Title: Proteins of common carp (Cyprinus carpio) ovarian fluid (rows 1–298 of 596)

Ovarian fluid was collected from ovulated common carp females and analysed by label-free shotgun proteomics. Ovarian fluid is the liquid that surrounds eggs after ovulation. Unlike salmonids, carp eggs lose viability quickly once ovulated, so this fluid serves as a non-salmonid reference for comparison with salmonid coelomic fluid.

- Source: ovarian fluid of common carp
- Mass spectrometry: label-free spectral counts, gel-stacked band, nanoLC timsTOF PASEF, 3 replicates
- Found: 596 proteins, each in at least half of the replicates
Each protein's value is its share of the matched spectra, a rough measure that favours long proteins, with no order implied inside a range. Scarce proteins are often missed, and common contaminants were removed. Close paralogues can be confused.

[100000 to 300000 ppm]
LOW QUALITY PROTEIN: serotransferrin-1-like (XP_018952565.1).

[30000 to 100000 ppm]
vitellogenin-like (XP_018920286.1); hemopexin-like (XP_018924890.1); alpha-1-antitrypsin homolog (XP_018980966.1).

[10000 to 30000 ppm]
vitellogenin-like (XP_018923516.1); LOW QUALITY PROTEIN: ceruloplasmin-like (XP_018926311.1); serine protease inhibitor 2.1-like isoform X1 (XP_018935809.1); LOW QUALITY PROTEIN: vitellogenin-like (XP_018957124.1); complement C3-like (XP_018968166.1); LOW QUALITY PROTEIN: alpha-2-macroglobulin-like (XP_018972308.1); apolipoprotein A-I-2-like (XP_018978470.1); alpha-1-antitrypsin homolog (XP_018980973.1); plasminogen-like (XP_018982021.1).

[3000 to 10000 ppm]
LOW QUALITY PROTEIN: complement component C7-like (XP_018919401.1); LOW QUALITY PROTEIN: complement C3-like (XP_018920313.1); antithrombin-III isoform X1 (XP_018920986.1); LOW QUALITY PROTEIN: filamin-A-like (XP_018921936.1); insulin-like growth factor-binding protein complex acid labile subunit (XP_018922667.1); hyaluronan-binding protein 2-like (XP_018923001.1); actin, cytoplasmic 1 (XP_018924920.1); LOW QUALITY PROTEIN: fibrinogen gamma chain-like (XP_018926500.1); LOW QUALITY PROTEIN: prothrombin-like (XP_018927989.1); saxitoxin and tetrodotoxin-binding protein 2-like isoform X1 (XP_018928605.1).
LOW QUALITY PROTEIN: inter-alpha-trypsin inhibitor heavy chain H3-like (XP_018929435.1); complement factor H-like (XP_018930128.1); complement C3-like (XP_018930255.1); zona pellucida sperm-binding protein 3-like (XP_018931056.1); uncharacterized protein LOC109058446 (XP_018931187.1); antihemorrhagic factor cHLP-B-like (XP_018931792.1); complement C3-like (XP_018931805.1); LOW QUALITY PROTEIN: complement C4-like (XP_018933916.1); complement C5-like (XP_018935326.1); corticosteroid-binding globulin-like isoform X1 (XP_018935807.1).
LOW QUALITY PROTEIN: cocaine esterase-like (XP_018936265.1); LOW QUALITY PROTEIN: retinol-binding protein 4-A-like (XP_018938172.1); plasminogen-like isoform X1 (XP_018938651.1); protein disulfide-isomerase A3 (XP_018939030.1); vascular cell adhesion protein 1-like (XP_018942640.1); inter-alpha-trypsin inhibitor heavy chain H3-like (XP_018946511.1); LOW QUALITY PROTEIN: hemopexin-like (XP_018946905.1); integrin beta-1-like (XP_018947644.1); LOW QUALITY PROTEIN: pyrethroid hydrolase Ces2e-like (XP_018951170.1); complement component C9 (XP_018951266.1).
LOW QUALITY PROTEIN: 78 kDa glucose-regulated protein-like (XP_018951515.1); counting factor associated protein D-like (XP_018952365.1); prothrombin-like (XP_018952392.1); alpha-2-macroglobulin-like protein 1 (XP_018952895.1); galactose-specific lectin nattectin-like (XP_018953123.1); alpha-2-macroglobulin-like, partial (XP_018955162.1); intelectin-like isoform X1 (XP_018971462.1); alpha-2-macroglobulin-like, partial (XP_018973121.1); LOW QUALITY PROTEIN: complement C4-B-like (XP_018973374.1); angiotensinogen-like (XP_018973839.1).
hyaluronan-binding protein 2-like (XP_018975214.1); alpha-2-macroglobulin-like, partial (XP_018977046.1); galectin-3-binding protein A-like (XP_018977702.1).

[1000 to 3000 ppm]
zona pellucida sperm-binding protein 3-like (XP_018918707.1); vitelline membrane outer layer protein 1 homolog (XP_018919060.1); pregnancy zone protein-like (XP_018919828.1); extracellular superoxide dismutase (XP_018920304.1); kininogen-1-like (XP_018920580.1); zona pellucida sperm-binding protein 3-like (XP_018921879.1); coagulation factor XIII A chain-like (XP_018922096.1); acidic mammalian chitinase-like (XP_018922709.1); complement C3-like (XP_018924460.1); complement component C6-like (XP_018924687.1); transcobalamin-2-like (XP_018924788.1); prenylcysteine oxidase-like (XP_018925072.1); sucrase-isomaltase, intestinal-like (XP_018926189.1); fetuin-B-like (XP_018926313.1); complement component C8 alpha chain (XP_018927492.1).
LOW QUALITY PROTEIN: zona pellucida sperm-binding protein 3-like (XP_018927780.1); cytosolic non-specific dipeptidase-like (XP_018927815.1); complement C2-like (XP_018928113.1); LOW QUALITY PROTEIN: complement component C6-like (XP_018928264.1); venom prothrombin activator porpharin-D-like (XP_018928278.1); apolipoprotein A-I-2-like (XP_018928284.1); sex hormone-binding globulin-like (XP_018928703.1); alpha-2-antiplasmin-like (XP_018928896.1); low-density lipoprotein receptor-related protein 2-like (XP_018928927.1); nucleoside diphosphate kinase-like (XP_018929259.1); T-kininogen 2-like isoform X1 (XP_018930131.1); LOW QUALITY PROTEIN: complement factor I-like (XP_018930338.1); rab GDP dissociation inhibitor beta-like (XP_018930654.1); zona pellucida sperm-binding protein 3-like (XP_018931070.1); uncharacterized protein LOC109058439 (XP_018931176.1).
sulfhydryl oxidase 1-like isoform X1 (XP_018931838.1); vitelline membrane outer layer protein 1-like (XP_018932469.1); LOW QUALITY PROTEIN: complement factor I-like (XP_018934039.1); class I histocompatibility antigen, Non-RT1.A alpha-1 chain-like, partial (XP_018935308.1); latexin-like isoform X1 (XP_018935668.1); LOW QUALITY PROTEIN: endoplasmin-like (XP_018936441.1); cathepsin B-like (XP_018937288.1); complement C3-like (XP_018937305.1); vitamin D-binding protein-like, partial (XP_018937306.1); counting factor associated protein D-like (XP_018938501.1); beta-2-microglobulin (XP_018939097.1); heparin cofactor 2 (XP_018939633.1); properdin-like isoform X1 (XP_018939746.1); carboxypeptidase B2 isoform X1 (XP_018939824.1); alpha-2-HS-glycoprotein-like (XP_018940491.1).
leukocyte elastase inhibitor-like (XP_018940780.1); LOW QUALITY PROTEIN: plasma protease C1 inhibitor-like (XP_018941044.1); zona pellucida sperm-binding protein 3-like (XP_018941502.1); transforming growth factor-beta-induced protein ig-h3 (XP_018942068.1); ectonucleotide pyrophosphatase/phosphodiesterase family member 2-like (XP_018942638.1); complement C3-like (XP_018942786.1); galactose-specific lectin nattectin-like (XP_018944595.1); haptoglobin-like isoform X1 (XP_018945205.1); apolipoprotein A-I (XP_018945424.1); galactose-specific lectin nattectin-like (XP_018945586.1); complement C3-like (XP_018945840.1); complement C3-like (XP_018945851.1); uncharacterized protein LOC109074438 isoform X1 (XP_018946015.1); inter-alpha-trypsin inhibitor heavy chain H3-like isoform X1 (XP_018946512.1); LOW QUALITY PROTEIN: ovostatin homolog (XP_018946765.1).
integrin beta-1-like (XP_018947643.1); complement C3-like (XP_018947680.1); alpha-2-HS-glycoprotein-like (XP_018948036.1); uncharacterized protein LOC109078156 (XP_018949009.1); fibrinogen beta chain (XP_018949251.1); low-density lipoprotein receptor-related protein 4-like, partial (XP_018949469.1); C4b-binding protein-like isoform X1 (XP_018949815.1); complement factor H-related protein 4-like (XP_018950309.1); phosphoglucomutase-1 (XP_018950613.1); receptor-type tyrosine-protein phosphatase S-like isoform X1 (XP_018950776.1); LOW QUALITY PROTEIN: cholesteryl ester transfer protein (XP_018951194.1); integrin alpha-L-like (XP_018953051.1); creatine kinase M-type-like (XP_018954379.1); clusterin (XP_018954729.1); beta-enolase-like (XP_018956723.1).
LOW QUALITY PROTEIN: apolipoprotein B-100-like (XP_018957520.1); LOW QUALITY PROTEIN: coagulation factor V-like (XP_018957563.1); alpha-2-macroglobulin-like, partial (XP_018957797.1); basement membrane-specific heparan sulfate proteoglycan core protein-like isoform X1 (XP_018957982.1); uncharacterized protein LOC109088671 isoform X1 (XP_018958371.1); pentraxin fusion protein-like (XP_018958886.1); moesin-like isoform X1 (XP_018959741.1); protein disulfide-isomerase (XP_018961331.1); 72 kDa type IV collagenase-like (XP_018961896.1); intelectin-like (XP_018962046.1); LOW QUALITY PROTEIN: fibulin-1-like (XP_018962940.1); LOW QUALITY PROTEIN: complement component C7-like (XP_018964431.1); LOW QUALITY PROTEIN: putative aminopeptidase W07G4.4 (XP_018964598.1); uncharacterized protein LOC109095931 (XP_018965146.1); LOW QUALITY PROTEIN: probable serpin E3 (XP_018965916.1).
LOW QUALITY PROTEIN: hypoxia up-regulated protein 1-like (XP_018966377.1); LOW QUALITY PROTEIN: heat shock cognate 71 kDa protein-like (XP_018966514.1); UDP-glucose:glycoprotein glucosyltransferase 1-like isoform X1 (XP_018967103.1); fibronectin-like (XP_018968021.1); fibronectin-like (XP_018968126.1); elongation factor 2-like (XP_018969948.1); catechol O-methyltransferase domain-containing protein 1-like (XP_018970190.1); alpha-2-macroglobulin-like (XP_018972310.1); pregnancy zone protein-like (XP_018972314.1); sialic acid-binding Ig-like lectin 6 (XP_018972541.1); ovostatin-like (XP_018972547.1); alpha-actinin-4 isoform X1 (XP_018972925.1); LOW QUALITY PROTEIN: B-cadherin-like (XP_018973592.1); pancreatic alpha-amylase-like (XP_018976065.1); inter-alpha-trypsin inhibitor heavy chain H2 (XP_018979005.1).
LOW QUALITY PROTEIN: HHIP-like protein 1 (XP_018979224.1); apolipoprotein A-IV-like (XP_018980272.1); uncharacterized protein LOC109111933 (XP_018980481.1); uncharacterized protein LOC109112387 (XP_018980871.1); leucine-rich alpha-2-glycoprotein-like (XP_018981009.1); apolipoprotein B-100-like (XP_018981088.1); creatine kinase B-type (XP_018981717.1); LOW QUALITY PROTEIN: zona pellucida sperm-binding protein 3-like (XP_018981722.1).

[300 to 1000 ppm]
heme-binding protein 2-like (XP_018918369.1); uncharacterized protein LOC109044961 (XP_018918406.1); high choriolytic enzyme 1-like (XP_018918842.1); uncharacterized protein LOC109046721 (XP_018920056.1); alpha-enolase isoform X1 (XP_018920815.1); LOW QUALITY PROTEIN: neural cell adhesion molecule L1-like (XP_018921391.1); coagulation factor XIII A chain-like (XP_018922091.1); coagulation factor XIII A chain-like (XP_018922364.1); bifunctional purine biosynthesis protein PURH (XP_018922557.1); neural cell adhesion molecule 1 (XP_018923529.1); LOW QUALITY PROTEIN: myelin regulatory factor-like (XP_018924134.1); apolipoprotein M (XP_018925498.1); actin, alpha cardiac muscle 1-like (XP_018925630.1); complement component C8 beta chain (XP_018927491.1); LOW QUALITY PROTEIN: zona pellucida sperm-binding protein 3-like (XP_018927768.1); uncharacterized protein LOC109055509 (XP_018928257.1).
14-3-3 protein beta/alpha-A-like (XP_018928520.1); low-density lipoprotein receptor-related protein 1B-like (XP_018928940.1); sortilin-related receptor-like (XP_018928951.1); hemoglobin subunit beta-like (XP_018928983.1); complement factor H-like isoform X2 (XP_018930122.1); complement factor H-related protein 4-like (XP_018930130.1); LOW QUALITY PROTEIN: cartilage acidic protein 1 (XP_018930436.1); apolipoprotein A-I-like (XP_018930558.1); apolipoprotein A-IV-like (XP_018930564.1); apolipoprotein Eb-like (XP_018930569.1); apolipoprotein Eb (XP_018931192.1); early nodulin-75-like (XP_018932963.1); uncharacterized protein LOC109060512 (XP_018933232.1); low choriolytic enzyme-like (XP_018933576.1); prostaglandin-H2 D-isomerase-like isoform X1 (XP_018935525.1); vitamin K-dependent protein C-like (XP_018935565.1).
vitamin D-binding protein-like (XP_018936699.1); extracellular superoxide dismutase (XP_018938269.1); saxitoxin and tetrodotoxin-binding protein 1-like (XP_018938837.1); sex hormone-binding globulin-like (XP_018939654.1); alpha-2-macroglobulin-like protein 1, partial (XP_018940453.1); LOW QUALITY PROTEIN: complement C1q subcomponent subunit C-like (XP_018941486.1); phosphoglycerate mutase 2-like, partial (XP_018941635.1); complement C1q-like protein 4 (XP_018941655.1); hemagglutinin/amebocyte aggregation factor-like (XP_018941772.1); lipocalin-like (XP_018942743.1); complement component C8 gamma chain (XP_018942747.1); proline-rich extensin-like protein EPR1 (XP_018943346.1); L-lactate dehydrogenase B chain (XP_018943348.1); lumican-like, partial (XP_018943480.1); LOW QUALITY PROTEIN: complement factor D-like (XP_018943485.1); LOW QUALITY PROTEIN: vitamin K-dependent protein C (XP_018944194.1).
LOW QUALITY PROTEIN: protein Z-dependent protease inhibitor-like (XP_018945338.1); hyaluronidase PH-20-like (XP_018945643.1); uncharacterized protein LOC109074518 (XP_018946083.1); xaa-Pro dipeptidase-like (XP_018946869.1); protein Z-dependent protease inhibitor-like (XP_018948117.1); soluble scavenger receptor cysteine-rich domain-containing protein SSC5D-like (XP_018948257.1); complement factor H-related protein 2-like (XP_018948620.1); LOW QUALITY PROTEIN: neutral alpha-glucosidase AB-like (XP_018948770.1); extracellular matrix protein 1-like (XP_018949293.1); complement C1q-like protein 3 isoform X1 (XP_018949420.1); thrombospondin-4-B-like (XP_018949555.1); plastin-3-like (XP_018950567.1); leukocyte cell-derived chemotaxin-2-like isoform X1 (XP_018950978.1); biotinidase (XP_018951034.1); uncharacterized protein LOC109080562 (XP_018951147.1); LOW QUALITY PROTEIN: complement C5-like (XP_018952782.1).
fucolectin-5-like (XP_018953663.1); complement C5-like, partial (XP_018953823.1); cofilin-2-like (XP_018953903.1); cystatin-like (XP_018954037.1); cadherin-4-like (XP_018954748.1); LOW QUALITY PROTEIN: ectonucleotide pyrophosphatase/phosphodiesterase family member 2-like (XP_018955484.1); phosphoglycerate kinase 1-like (XP_018956528.1); LOW QUALITY PROTEIN: A disintegrin and metalloproteinase with thrombospondin motifs 13-like, partial (XP_018957606.1); urokinase plasminogen activator surface receptor-like (XP_018958746.1); immunoglobulin lambda-like polypeptide 5 (XP_018959258.1); junctional adhesion molecule A-like (XP_018959984.1); junctional adhesion molecule A-like (XP_018959987.1); alpha-2-macroglobulin-like (XP_018960389.1); ovostatin homolog (XP_018960390.1); hepatocyte growth factor-like protein (XP_018960514.1); enolase (XP_018960791.1).
LOW QUALITY PROTEIN: hepatocyte growth factor-like protein (XP_018961645.1); UDP-glucose:glycoprotein glucosyltransferase 1-like (XP_018961997.1); uncharacterized protein LOC109093023 (XP_018962295.1); microfibril-associated glycoprotein 4-like (XP_018962721.1); collagen alpha-3(VI) chain-like (XP_018962869.1); vitamin D-binding protein-like (XP_018963274.1); L-rhamnose-binding lectin CSL2-like (XP_018964870.1); carboxypeptidase N subunit 2-like (XP_018965071.1); neuropilin-1a-like (XP_018965221.1); LOW QUALITY PROTEIN: fructose-bisphosphate aldolase A-like (XP_018966262.1); plastin-2 (XP_018966276.1); hypoxia up-regulated protein 1-like (XP_018966376.1); inter-alpha-trypsin inhibitor-like (XP_018966883.1); vitamin K-dependent protein S-like isoform X1 (XP_018966907.1); contactin-2-like (XP_018967680.1); fructose-bisphosphate aldolase C (XP_018967950.1).
sulfhydryl oxidase 1-like (XP_018968197.1); LOW QUALITY PROTEIN: pyruvate kinase PKM-like (XP_018968291.1); thioredoxin domain-containing protein 5-like (XP_018968632.1); creatine kinase B-type-like (XP_018969916.1); glucose-6-phosphate isomerase-like (XP_018970831.1); delta-like protein C (XP_018970927.1); hypoxanthine-guanine phosphoribosyltransferase-like (XP_018970982.1); heat shock cognate 71 kDa protein-like (XP_018972472.1); zona pellucida sperm-binding protein 3-like (XP_018972771.1); triosephosphate isomerase B-like, partial (XP_018973341.1); latexin-like (XP_018973364.1); protein disulfide-isomerase A3-like (XP_018973593.1); endoplasmic reticulum resident protein 44 isoform X1 (XP_018973786.1); serpin A3-1-like (XP_018973843.1); malate dehydrogenase, cytoplasmic-like (XP_018975286.1); carbonic anhydrase 4-like (XP_018975410.1).
plastin-2-like (XP_018976496.1); LOW QUALITY PROTEIN: zona pellucida sperm-binding protein 3-like (XP_018976504.1); malate dehydrogenase, cytoplasmic isoform X1 (XP_018976734.1); multiple inositol polyphosphate phosphatase 1-like, partial (XP_018976747.1); LOW QUALITY PROTEIN: pigment epithelium-derived factor (XP_018976757.1); 2',3'-cyclic-nucleotide 3'-phosphodiesterase-like (XP_018977393.1); fructose-bisphosphate aldolase A (XP_018977445.1); transforming growth factor-beta-induced protein ig-h3-like (XP_018978220.1); contactin-2 isoform X1 (XP_018978580.1); vinculin-like (XP_018979123.1); glucosidase 2 subunit beta-like (XP_018979209.1); CD166 antigen homolog (XP_018980918.1); zona pellucida sperm-binding protein 1-like isoform X1 (XP_018980930.1); high affinity nerve growth factor receptor-like (XP_018981181.1); proteoglycan 4-like (XP_018981426.1); LOW QUALITY PROTEIN: zona pellucida sperm-binding protein 2-like (XP_018981485.1).
zona pellucida sperm-binding protein 4-like (XP_018981627.1).

Most of the leading proteins are familiar plasma components: a transferrin-like protein, alpha-1-antitrypsin homologs, hemopexin, apolipoprotein A-I and complement C3. Vitellogenin-like and zona pellucida sperm-binding proteins are yolk and egg-envelope proteins, so some of the signal may come from the eggs themselves.